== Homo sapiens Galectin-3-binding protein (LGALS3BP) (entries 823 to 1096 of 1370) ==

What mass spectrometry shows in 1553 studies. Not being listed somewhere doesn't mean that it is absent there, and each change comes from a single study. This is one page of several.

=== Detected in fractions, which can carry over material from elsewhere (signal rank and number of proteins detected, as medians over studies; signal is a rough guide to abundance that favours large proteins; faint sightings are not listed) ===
- HBEC34-KT cells, culture medium: #65 of 1400 (1 study)
- pancreatic cancer cell lines, nucleus: #95 of 2800 (1 study)
- HS-5 cells, culture medium: #79 of 1900 (1 study)
- blood plasma, extracellular vesicles (Homo sapiens with Mycobacterium tuberculosis): #22 of 140 (1 study)
- Wharton's jelly mesenchymal stem cells, culture medium: #21 of 120 (1 study)
- MDA-MB-231 cells, exosomes: #45 of 530 (1 study)
- pancreatic cancer cell lines, cell surface: #120 of 3600 (1 study)
- amniotic mesenchymal stem cells, culture medium: #64 of 970 (1 study)
- mesenchymal stromal cells, culture medium: #26 of 150 (1 study)
- LN-308 cells, culture medium: #69 of 1100 (1 study)
- cardiac fibroblasts, culture medium: #28 of 160 (1 study)
- bone marrow mesenchymal stem cells, culture medium: #61 of 760 (2 studies, 40 to 82)
- colorectal cancer organoids, culture medium: #140 of 3700 (1 study)
- cancer-associated fibroblasts, culture medium: #110 of 2300 (2 studies)
- iPSC-derived astrocytes, culture medium: #130 of 3100 (1 study)
- breast milk, milk serum: #33 of 200 (1 study)
- WI-26 fibroblasts, culture medium: #100 of 2000 (1 study)
- N/TERT keratinocytes, culture medium: #65 of 740 (1 study)
- H2228 cells, culture medium: #88 of 1300 (1 study)
- 786-O cells, extracellular vesicles: #64 of 690 (1 study)
- NCI-H358 cells in decellularized lung scaffold, extracellular matrix extract (Homo sapiens with Rattus norvegicus): #140 of 3000 (1 study)
- H1650 cells, culture medium: #67 of 730 (1 study)
- induced pluripotent stem cells, culture medium: #99 of 1600 (1 study)
- KM12L4a cells, culture medium: #130 of 2700 (1 study)
- pancreatic stellate cells, culture medium: #120 of 2100 (1 study)
- breast cancer cell lines, culture medium: #98 of 1500 (1 study)
- endometrial stromal cells, culture medium: #67 of 620 (1 study)
- HPDE6-C7 cells, cell-derived extracellular matrix: #65 of 570 (1 study)
- carotid atherosclerotic plaque, extracellular vesicles: #88 of 980 (2 studies, 84 to 93)
- MCF10A cells, extracellular vesicles: #73 of 620 (3 studies, 67 to 270)
- melanoma cells, 40S ribosomal subunits: #63 of 460 (1 study)
- T-47D cells, extracellular vesicles: #78 of 690 (1 study)
- aorta, whole extract: #100 of 1200 (1 study)
- HCC4011 cells, culture medium: #90 of 850 (1 study)
- wastewater, soluble fraction (Homo sapiens with Sus scrofa with Gallus gallus with Bos taurus with Rattus norvegicus with Mus musculus): #78 of 620 (1 study)
- A549 cells, late endosomes (Homo sapiens with Influenza A virus): #270 of 7200 (1 study)
- PC-3 cells, extracellular vesicles: #150 of 2300 (2 studies, 6 to 300)
- Caco-2 cells, extracellular vesicles: #130 of 1700 (1 study)
- SW1573 cells, culture medium: #100 of 970 (1 study)
- TOM-1 cells, cell surface: #160 of 2300 (1 study)
- blood serum, extracellular vesicles: #82 of 580 (2 studies, 58 to 100)
- bone marrow, extracellular vesicles: #110 of 950 (1 study)
- dermal fibroblasts, culture medium: #130 of 1500 (2 studies, 48 to 220)
- Caco-2 cells, culture medium: #160 of 2100 (2 studies, 110 to 220)
- JEG-3 cells, extracellular vesicles: #150 of 1600 (1 study)
- retina, RIPA buffer extract: #250 of 4600 (1 study)
- blood serum, depleted of abundant proteins: #110 of 800 (8 studies, middle half 95 to 150)
- regulatory T cells, extracellular vesicles: #110 of 840 (1 study)
- placental mesenchymal stromal cells, extracellular vesicles: #110 of 880 (1 study)
- CD4+ T cells, extracellular vesicles: #120 of 1000 (1 study)
- blood plasma, depleted of abundant proteins: #110 of 710 (22 studies, middle half 94 to 150)
- Brodmann area 39 cortex, sarkosyl-insoluble fraction: #140 of 1200 (1 study)
- Jurkat cells, extracellular vesicles: #160 of 1600 (1 study)
- retina, lysis buffer extract: #280 of 4400 (1 study)
- cerebral cortex, microvessels: #320 of 6100 (1 study)
- MRC-5 cells, extracellular vesicles: #120 of 860 (2 studies, 58 to 190)
- blood vessel organoids, secretome: #95 of 510 (1 study)
- pericardial fluid, depleted of abundant proteins: #82 of 380 (1 study)
- HepG2 cells, mitochondria: #180 of 1700 (1 study)
- ascites, depleted of abundant proteins: #90 of 420 (1 study)
- amniotic fluid, depleted of abundant proteins (Homo sapiens with Human cytomegalovirus): #140 of 960 (1 study)
- aorta, heparin cation exchange peak: #200 of 1900 (1 study)
- adipocytes, extracellular vesicles: #140 of 920 (1 study)
- tumoroids, culture medium: #130 of 760 (1 study)
- hippocampus, RIPA buffer extract: #300 of 4200 (1 study)
- osteochondral explant culture medium, culture medium: #100 of 450 (1 study)
- IMR-90 cells, culture medium: #82 of 270 (1 study)
- cingulate gyrus, sarkosyl-insoluble fraction: #170 of 1100 (1 study)
- SK-BR-3 cells, membranes: #250 of 2500 (1 study)
- ascites, soluble fraction: #99 of 380 (1 study)
- blood serum, extracellular vesicles (Homo sapiens with Mycobacterium tuberculosis): #100 of 390 (1 study)
- BxPC-3 cells, extracellular vesicles (Homo sapiens with Rattus norvegicus): #160 of 960 (1 study)
- JEG-3 cells, extracellular vesicles (Homo sapiens with Zika virus): #210 of 1600 (1 study)
- salivary pellicle, pellicle: #110 of 430 (1 study)
- PANC-1 cells, culture medium: #210 of 1600 (3 studies, 14 to 590)
- CD8+ T cells, extracellular vesicles: #130 of 580 (1 study)
- trophectoderm stem cells, extracellular vesicles: #260 of 2300 (1 study)
- MIA PaCa-2 cells, culture medium: #290 of 2500 (3 studies, 53 to 410)
- HEK293 cells, mitochondria: #340 of 3400 (5 studies, 320 to 580)
- U2OS cells, mitochondria: #270 of 2100 (1 study)
- HCT116 cells, membranes: #330 of 3100 (2 studies, 110 to 550)
- angular gyrus, sarkosyl-insoluble fraction: #520 of 7500 (1 study)
- cerebrospinal fluid, depleted of abundant proteins: #160 of 750 (3 studies, 77 to 170)
- SUP-B15 cells, cell surface: #310 of 2300 (1 study)
- engineered vascular tissue, soluble extract: #580 of 8100 (1 study)
- amniotic epithelial cells, culture medium: #210 of 890 (1 study)
- IMR-90 cells, lysosomes: #260 of 1300 (1 study)
- DOK cells, migrasomes: #350 of 2300 (1 study)
- ARPE-19 cells, late endosomes: #360 of 2400 (1 study)
- retinal pigment epithelium, mitochondria-enriched fraction: #470 of 4100 (1 study)
- N/TERT keratinocytes, cell surface: #390 of 2800 (1 study)
- HCT116 cells, cytoplasm: #430 of 3200 (1 study)
- SH-SY5Y cells, mitochondria: #410 of 3000 (1 study)
- Jurkat cells, SMA-resistant membranes: #300 of 1500 (1 study)
- engineered vascular tissue, ECM-enriched extract (guanidine): #710 of 7800 (1 study)
- gastric mucus, mucus: #250 of 970 (1 study)
- neuroblastoma tumoroids, culture medium: #280 of 1200 (1 study)
- spinal cord, synaptoneurosomes: #620 of 5500 (1 study)
- OMM2.5 cells, extracellular vesicles: #350 of 1600 (1 study)
- lung, extracellular vesicles: #390 of 1800 (1 study)
- BV-173 cells, cell surface: #460 of 2500 (1 study)
- adipocytes, mitochondria: #410 of 2000 (1 study)
- HEK293 cells, exported nanoparticle-condensate complexes: #460 of 2500 (1 study)
- platelets, secretome: #400 of 1900 (1 study)
- A549 cells, early endosomes (Homo sapiens with Influenza A virus): #800 of 7400 (1 study)
- glioblastoma cells, mitochondria-associated membranes: #820 of 7500 (1 study)
- glomerulus, extracellular matrix-enriched fraction: #310 of 1100 (1 study)
- BEL-1 cells, cell surface: #470 of 2300 (1 study)
- HCT116 cells, mitochondria: #520 of 2700 (1 study)
- white matter, extracellular vesicles: #620 of 3500 (1 study)
- seminal plasma, extracellular vesicles: #500 of 2200 (1 study)
- HEK293 cells, polysome fractions 9-10: #570 of 2900 (1 study)
- BxPC-3 cells, extracellular vesicles: #660 of 3600 (2 studies, 110 to 1200)
- HCT116 cells, nucleus: #710 of 4100 (2 studies, 360 to 1000)
- glomerulus, cellular fraction: #530 of 2300 (1 study)
- 16HBE14o- cells, microvesicles: #690 of 3800 (1 study)
- HEK293F cells, microsomes: #670 of 3500 (1 study)
- MDA-MB-231 cells, membranes: #750 of 4300 (1 study)
- appendix, lysosome-enriched fraction: #560 of 2100 (1 study)
- stomach, ultrafiltrate below 10 kDa: #500 of 1700 (1 study)
- ARPE-19 cells, early endosomes: #610 of 2600 (1 study)
- BEAS-2B cells, cytoplasm: #790 of 3800 (1 study)
- HEK293F cells, cytoplasm: #970 of 5700 (1 study)
- PNT2 cells, membranes: #700 of 3000 (1 study)
- HEK293 cells, soluble fraction: #860 of 4300 (1 study)
- hippocampus, lysis buffer extract: #880 of 4300 (1 study)
- SEM cells, cell surface: #700 of 2400 (1 study)
- IMR-90 cells, insoluble fraction: #1300 of 7300 (1 study)
- neuroblastoma xenograft, plasma membrane: #1100 of 4000 (1 study)
- brain white matter, myelin: #1200 of 4600 (1 study)
- liver, microsomes: #1100 of 3800 (1 study)

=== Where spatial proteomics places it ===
- lysosome (UniProt gives secreted and extracellular space): Flp-In 293 cells, MRC-5 cells, HFFF2 cells, SGBS adipocytes, CFBE41o- cells
- endoplasmic reticulum (UniProt gives secreted and extracellular space): HEK293 cells, iNeurons, A549 cells

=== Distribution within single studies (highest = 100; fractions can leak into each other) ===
- upper aerodigestive tract cancer cell lines 100, autonomic ganglia cancer cell lines 87, pancreas cancer cell lines 74, stomach cancer cell lines 65, down to haematopoietic and lymphoid cancer cell lines 11
- ABC-1 cells 100, RERF-LC-KJ cells 71, PC-3 cells 28
- hCMEC/D3 cells crude membranes 100, hCMEC/D3 cells plasma membrane 95, HBMEC/ciB cells plasma membrane 12, HBMEC/ciB cells crude membranes 11
- SK-BR-3 cells 100, HCC1187 cells 73, LCC2 cells 63, HCC1937 cells 56, down to BT-549 cells 25
- MCF7 cells 100, HCC1143 cells 82, BT-20 cells 74, T47D cells 63, down to HCC38 cells 31
- HCC2157 cells 100, SUM185PE cells 88, MDA-MB-231 cells 71, HCC1937 cells 66, down to MDA-MB-453 cells 35
- Kupffer cells 100, hepatic stellate cells 88, hepatocytes 77, liver sinusoidal endothelial cells 17
- embryoid bodies 100, induced pluripotent stem cells 53, foreskin fibroblasts 32
- HT-29 cells 100, induced pluripotent stem cells 9, RKO cells 5
- embryoid bodies 100, embryonic stem cells 61, foreskin fibroblasts 39
- embryoid bodies 100, embryonic stem cells 100, foreskin fibroblasts 51
- TOM-1 cells cell surface 100, SUP-B15 cells cell surface 41, BV-173 cells cell surface 28, BEL-1 cells cell surface 21, down to RS4;11 cells cell surface 5
- RS4;11 cells 100, THP-1 cells 26, EOL-1 cells 19, MM1 cells 16, down to NB4 cells 7
- SK-MEL-3 cells 100, SH-4 cells 38, SK-MEL-1 cells 33, G-361 cells 26, down to A375 cells 9
- TALL-104 cells 100, MOLT-13 cells 82, DND-41 cells 68, RPMI-8402 cells 65, down to A3 cells 12
- MDA-MB-231 cells extracellular vesicles 100, ZR-75 cells extracellular vesicles 8, MCF7 cells extracellular vesicles 5, MDA-MB-453 cells extracellular vesicles 1
- SU.86.86 cells 100, TT cells 97, KYSE-270 cells 35, COR-L24 cells 20
- embryonic stem cells 100, 2102Ep cells 59, foreskin fibroblasts 11
- cerebellar white matter 100, medial ganglionic eminence 57, cerebellar cortex 55, spinal cord 47, down to subplate 18
- NUGC cells 100, MKN cells 80, HFE cells 19
- induced pluripotent stem cells 100, iPSC-derived endothelial cells 9, HUVEC 6
- fractions of trophectoderm stem cells: extracellular vesicles 100, nanovesicles 22, whole 12
- SK-N-AS cells 100, CAL-33 cells 72, Jurkat cells 22, HEK293T cells 7
- stromal vascular fraction 100, white adipose tissue 49, adipocytes 27
- HCT116 cells 100, U2OS cells 57, RPE1 cells 12, HEK293T cells 8
- SNU-387 cells 100, HLE cells 82, HepG2 cells 71, HLF cells 61, down to Huh7 cells 1
- SK-MEL-2 cells 100, A431 cells 98, BLM cells 49, MCF7 cells 48, down to NCI-H2030 cells 2
- colorectal cancer cell lines culture medium 100, lung cancer cell lines culture medium 53, cancer-associated fibroblasts culture medium 35, pancreatic cancer cell lines culture medium 25
- HPAC cells 100, AsPC-1 cells 82, SW1990 cells 74, Panc 10.05 cells 51, down to PANC-1 cells 4
- HepG2 cells 100, GAMG cells 82, HEK293 cells 25, U2OS cells 20, down to K562 cells 1
- SNU-387 cells 100, HLE cells 83, HepG2 cells 71, HLF cells 62, down to Huh7 cells 1
- NCI-H1975 cells culture medium 100, NCI-H1437 cells culture medium 35, NCI-H23 cells culture medium 1
- GIN28 cells 100, GIN8 cells 82, astrocytes 37, GIN31 cells 12
- GIN8 cells membranes 100, GIN28 cells membranes 75, astrocytes membranes 27, GIN31 cells membranes 17
- OVSAHO cells 100, KURAMOCHI cells 78, NIH:OVCAR-3 cells 65, CaOV3 cells 51, down to A2780 cells 5
- gastric tumor tissue 100, gastric tumor stroma 72, gastric tumor tissue immune cells 20
- fractions of DiFi cells: heavy extracellular vesicles 100, non-vesicular fraction 25, extracellular vesicles 3
- MDA-MB-231 cells 100, MCF10A cells 56, BT-549 cells 3
- fractions of aorta: anion exchange early peak 100, anion exchange late peak 74, whole extract 27
- fractions of aorta: anion exchange late peak 100, whole extract 37, heparin cation exchange peak 36
- fractions of MDA-MB-231 cells: small extracellular vesicles 100, large extracellular vesicles 2, motile vesicles 2, blebbisomes 1

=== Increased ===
- 6 Gy irradiation (48 h) vs untreated, in PBRM1 knockout cells, in human 1BR3-hTERT immortalized fibroblasts: 2.2× (n=2)
- A922500 (DGAT1 inhibitor, 72 h) vs untreated, in human A375 melanoma cells: 1.7× (n=3)
- tunicamycin vs untreated, in parental cells, in human A375 melanoma cells: 6.3× (n=3, technical repeats)
- 6-thioguanine vs untreated, in parental cells, in human A375 melanoma cells: 3.6× (n=3, technical repeats)
- vemurafenib (24 h) vs untreated, in human A375 melanoma cells: 1.6× (n=3)
- actinomycin D + nutlin-3a vs untreated, in human A549 lung carcinoma cells (lysate): 5.5× (n=3)
- IFNα (500 U/ml, 16 h) vs no IFNα, in V5-EGFP expressing cells, in human A549 cells expressing doxycycline-induced V5-tagged proteins: 4.4× (n=3)
- bleomycin (60 ug/mL, 72 h) vs DMSO control, in human A549 lung adenocarcinoma cells: 2.3× (n=5)
- cisplatin vs dimethylformamide vehicle, in human A549 lung carcinoma cells: 1.7× (n=5)
- wild-type IFN-beta 10x vs mock, in human A549 lung epithelial cells carrying an ISG15-promoter Renilla reporter (AIR cells): 3.1× (n=3)
- IFN-beta deltaS13 1x vs mock, in human A549 lung epithelial cells carrying an ISG15-promoter Renilla reporter (AIR cells): 2.7× (n=3)
- IFN-beta deltaS13 10x vs mock, in human A549 lung epithelial cells carrying an ISG15-promoter Renilla reporter (AIR cells): 3.9× (n=3)
- IFN-beta deltaS13 vs wild-type IFN-beta, both at 1x dose, in human A549 lung epithelial cells carrying an ISG15-promoter Renilla reporter (AIR cells): 1.6× (n=3)
- 4 Gy ionizing radiation vs unirradiated, both PRDX6 knockdown, in human A549 lung carcinoma cells: 2.1× (n=3)
- PRDX6 knockdown vs control siRNA, both with 4 Gy ionizing radiation, in human A549 lung carcinoma cells: 1.8× (n=3)
- doxycycline-induced EWSR1-FLI1 knockdown vs untreated, in human A673 Ewing sarcoma cells with doxycycline-inducible EWSR1-FLI1 shRNA: 1.7× (n=3)
- TGS1 knockdown vs control shRNA, in human acute myeloid leukaemia cells: 1.9× (n=3)
- term vs second trimester gestation, in extracellular vesicles isolated from human amniotic fluid: 2.2× (n=6)
- interferon-gamma vs untreated, in immortalized fetal human astrocytes (SV40): 3.1× (n=3)
- HIV-1 and SARS-CoV-2 co-infection vs mock, in primary human brain astrocytes cultured from healthy cortical tissue: 1.4× (n=3)
- 24 h after induction vs uninduced, both DMSO vehicle, in chromatin fraction of human BLaER1 cells: 1.5× (n=3)
- ML-792 (SUMOi) vs DMSO, 24 h after induction, in chromatin fraction of human BLaER1 cells: 1.8× (n=3)
- chronic granulomatous disease vs healthy, in purified blood neutrophil granulocytes from humans: 5.4× (n=5)
- burn injury vs healthy controls, in plasma extracellular vesicles (microvesicles) from human donors: 61× (n=3)
- COVID-19 patients vs healthy controls, in high-abundance-protein-depleted serum from adult humans: 1.5× (n=7)
- interferon gamma vs untreated, in cultured human brain endothelial cells: quantified only in Brain IFNγ (n=3)
- KIF3A knockdown vs control siRNA, in human BT-12 atypical teratoid/rhabdoid tumor cells: 1.6× (n=4)
- ancestral SARS-CoV-2 (3 days) vs UV-inactivated ancestral virus, in human Calu-3 lung adenocarcinoma cells: 1.7× (n=3)
- ancestral SARS-CoV-2 (3 days) vs not infected, in human Calu-3 lung adenocarcinoma cells: 1.8× (n=3)
- alpha variant SARS-CoV-2 (3 days) vs not infected, in human Calu-3 lung adenocarcinoma cells: 1.6× (n=3)
- ancestral SARS-CoV-2 (7 days) vs UV-inactivated ancestral virus, in human Calu-3 lung adenocarcinoma cells: 1.4× (n=3); this study has 2 more such comparisons
- 100 U interferon-beta vs vehicle at time point 7, in primary human CD4 T cells: 2.1× (n=4)
- 1000 U interferon-beta vs vehicle at time point 7, in primary human CD4 T cells: 2× (n=4)
- TWS119 (7 µmol/L) vs DMSO, in chronically stimulated human primary CD8+ T cells expanded in culture: 3.1× (n=3)
- colon tumour vs non-tumour mucosa, in extracellular vesicles isolated from the interstitium of human colon tissue: 2.2× (n=10)
- primary colorectal cancer tumour vs normal colon tissue, in formalin-fixed paraffin-embedded tissue from colorectal cancer patients: 1.6× (n=16)
- goblet cells vs stem cells, in goblet cells of human colon organoids grown in vitro vs stem cells of human colon organoids grown in vitro: 1.9× (n=3)
- L37AY40A mutant anastellin (30 µM, 24 h) vs untreated, in conditioned basal media from primary human coronary artery smooth muscle cells: 1.6× (n=3)
- cortical organoids (BrainPhys medium) vs undifferentiated iPSCs, in 10-week cortical organoids differentiated from human induced pluripotent stem cells vs human induced pluripotent stem cells (UCLiOO017-A-1 line): 2.3× (n=3)
- Plasmax vs EMEM culture medium, in human CRL-1620 brain cancer cells: 2.1× (n=3)
- conversion into adipocyte-like cells vs non-converted fibroblasts, in normal human dermal fibroblasts cultured in vitro: 2.5× (n=6)
- 14 days of differentiation (PBS) vs undifferentiated, in human neural stem cells differentiated in culture for 14 days vs human neural stem cells in culture: 2.9× (n=3)
- 30 days of differentiation vs undifferentiated stem cells, in human neocortex-derived neuroepithelial stem cell cultures: 1.8× (n=3)
- 120 days of differentiation vs undifferentiated stem cells, in human neocortex-derived neuroepithelial stem cell cultures: 2.9× (n=2)
- rosiglitazone vs solvent control, in adipocytes differentiated in culture from stromal vascular fraction cells of human subcutaneous adipose tissue: 3.4× (n=7)
- TXNIP knockout vs non-targeting control, in serum-free conditioned medium (secretome) of human DLD1 colorectal cancer cells: 1.7× (n=3)
- embryoid bodies vs iPSCs, in embryoid bodies differentiated from human hi12 iPSCs vs human hi12 induced pluripotent stem cells: 1.9× (n=3)
- embryoid body differentiation vs undifferentiated stem cells, in embryoid bodies differentiated from human H9 embryonic stem cells vs human H9 embryonic stem cells: 1.6× (n=3)
- toxic epidermal necrolysis vs healthy skin, in pan-cytokeratin-positive keratinocytes laser-microdissected from FFPE skin biopsies of people: 5.7× (n=5)
- Barrett's esophagus vs normal esophagus, in esophageal biopsies from humans: 2.9× (n=5)
- doxycycline-induced EWSR1-FLI1 knockdown vs untreated, in human EW-1 Ewing sarcoma cells with doxycycline-inducible EWSR1-FLI1 shRNA: 2.5× (n=3)
- doxycycline-induced EWSR1-FLI1 knockdown vs untreated, in human EW-22 Ewing sarcoma cells with doxycycline-inducible EWSR1-FLI1 shRNA: 1.5× (n=3)
- neoplastic parenchyma vs histologically healthy acinar parenchyma, in microdissected parenchymal regions of pancreas from pancreatic ductal adenocarcinoma patients: 6.1× (n=9)
- invasive carcinoma vs FOXJ1-negative epithelium, in laser-microdissected epithelial cells from human fallopian tube lesions and high-grade serous carcinoma: 1.6× (n=6)
- filaggrin shRNA knockdown vs scrambled shRNA control, in human HaCaT keratinocyte cells transduced with lentiviral shRNA: 1.7× (n=4)
- USP18 knockout vs wild type, both treated with IFN, in human HAP1 cells: 2.6× (n=3)
- IFNα2a vs untreated, in USP18 knockout, in human HAP1 cells: 6.7× (n=3)
- GTPBP8 knockout vs wild type, in mitochondria isolated from human HEK293 cells: 4.7× (n=3)
- chronic heat stress 39 °C for 4 days vs 37 °C, wild type, in human HEK293T cells: 4× (n=3)
- chronic heat stress 39 °C for 4 days vs 37 °C, Hsp90α knockout, in human HEK293T cells: 3.8× (n=3)
- chronic heat stress 39 °C for 4 days vs 37 °C, Hsp90β knockout, in human HEK293T cells: 2.3× (n=3)
- CRISTA (SMIM26) knockout vs scramble control, in mitochondria isolated from human HEK293T cells: 1.6× (n=4)
- miR-34a vs negative control siRNA, in human HEK293T cells: 1.5× (n=5)
- abasic-modified miR-34a vs negative control siRNA, in human HEK293T cells: 1.4× (n=5)
- serum-free substitute vs fetal bovine serum at seeding, 2 weeks culture, in 3D spheroids of primary human hepatocytes: 1.6× (n=4)
- HCMV infection (48 h) vs mock, in wild-type cells, in human HFF-1 foreskin fibroblasts: 5.1× (n=4)
- HCMV infection (72 h) vs mock, in wild-type cells, in human HFF-1 foreskin fibroblasts: 3.1× (n=4)
- HCMV infection (48 h) vs mock, in ZAP knockout cells, in human HFF-1 foreskin fibroblasts: 6.4× (n=4)
- HCMV infection (72 h) vs mock, in ZAP knockout cells, in human HFF-1 foreskin fibroblasts: 4.2× (n=4)
- MG132 (from 2 h after infection) vs no MG132, in vaccinia virus infection at 12 h, in human HFFF-TERT fibroblasts: 1.3× (n=3)
- venetoclax-azacitidine resistant subline vs parental, in human HL-60 acute myeloid leukemia cells: 5.7× (n=4)
- RSL3 vs vehicle (DMSO), in human HT-1080 fibrosarcoma cells: 1.4× (n=3)
- PHD2 and GSTP1 double knockout vs control, in human HT29 colorectal cancer cells: 2.5× (n=3)
- ionizing radiation-induced senescence vs proliferating cells, in human hTERT RPE-1 retinal pigment epithelial cells: 2.9× (n=4)
- interferon gamma vs untreated, in cultured human umbilical vein endothelial cells: quantified only in HUVEC IFNγ (n=3)
- serum starvation (0.01% FBS, 1 day) vs complete medium, in proliferative early-passage human IMR90 lung fibroblasts: 1.8× (n=3)
- Ngn2-induced neurons (18 days) vs hiPSCs, in human hiPSC-derived Ngn2-induced neurons vs human hiPSCs: 1.9× (n=2)
- day 40 neurons vs undifferentiated iPSCs, in human iPSC-derived NGN2-induced glial-free excitatory neurons (igNeurons) differentiated from iPSCs: 3.8× (n=3)
- day 7 of neuronal induction vs undifferentiated iPSCs, in human iPSC-derived cells carrying doxycycline-inducible NGN2, cultured feeder-free: 4.2× (n=3)
- day 14 of neuronal induction vs undifferentiated iPSCs, in human iPSC-derived cells carrying doxycycline-inducible NGN2, cultured feeder-free: 5.1× (n=3)
- iPSC 201B7 vs parental dermal fibroblasts, in human induced pluripotent stem cells 201B7 vs human dermal fibroblasts HDF1388 in culture: 9.6× (n=3)
- lesional vs non-lesional skin of psoriasis patients, in laser-microdissected inner epidermis (excluding stratum corneum) of human skin biopsies: 2.2× (n=8)
- lesional psoriasis skin vs healthy control skin, in laser-microdissected inner epidermis (excluding stratum corneum) of human skin biopsies: 3.2× (n=8)
- pro-fibrotic conditions (no bFGF, higher seeding density) vs control (bFGF), in decellularized extracellular matrix deposited by iPSC-derived cardiac fibroblasts: 3.4× (n=3)
- day 60 vs day 5 of maturation, wild type, in human iPSC-derived cardiomyocytes: 14× (n=3)
- day 60 vs day 5 of maturation, cTnC D65A mutant, in human iPSC-derived cardiomyocytes: 11× (n=3)
- day 17 of differentiation vs day 0, in human induced pluripotent stem cells differentiated into keratinocytes in culture: 3.3× (n=5)
- day 5 vs day 3 of doxycycline-induced NGN3 differentiation, in human NGN3-inducible iPSC-derived neurons (NGN3m line) differentiated in culture: 2.6× (n=3)
- day 17 of differentiation vs day 0 iPSCs, in human Ff-I01 iPSCs differentiated into hepatocyte-like cells in 2D culture: 2× (n=2)
- day 21 of differentiation vs day 0 iPSCs, in human Ff-I01 iPSCs differentiated into hepatocyte-like cells in 2D culture: 5.2× (n=3)
- basal-out suspension culture vs Matrigel culture, both in differentiation medium for 6 days, in human jejunal enteroids derived from adult stem cells: 2.7× (n=4)
- pitavastatin (24 h) vs DMSO, in BRAF-inhibitor resistant cells, in human K029A melanoma cells: 1.8× (n=3)
- MYLIP knockdown vs non-targeting control, in lysosomes isolated by Lyso-IP from human K562 CRISPRi cells (total lysosomal extract): 2× (n=3)
- ATP6V1E1 knockdown vs non-targeting control, in lysosomes isolated by Lyso-IP from human K562 CRISPRi cells (total lysosomal extract): 1.7× (n=3)
- polyomavirus BK nephropathy vs stable graft function control, in formalin-fixed paraffin-embedded kidney transplant biopsies from patients: 7.1× (n=5, technical repeats)
- diabetic kidney disease vs non-diseased kidney, in formalin-fixed paraffin-embedded kidney explant tissue from humans: 5.1× (n=5)
- differentiation day 1 (24 h) vs proliferating myoblasts (day -1), in immortalized human KM155C25 skeletal muscle satellite cells: 1.5× (n=3)
- differentiation day 2 (48 h) vs proliferating myoblasts (day -1), in immortalized human KM155C25 skeletal muscle satellite cells: 1.5× (n=3)
- differentiation day 3 (72 h) vs proliferating myoblasts (day -1), in immortalized human KM155C25 skeletal muscle satellite cells: 1.5× (n=3)
- differentiation day 4 (96 h) vs proliferating myoblasts (day -1), in immortalized human KM155C25 skeletal muscle satellite cells: 1.8× (n=3)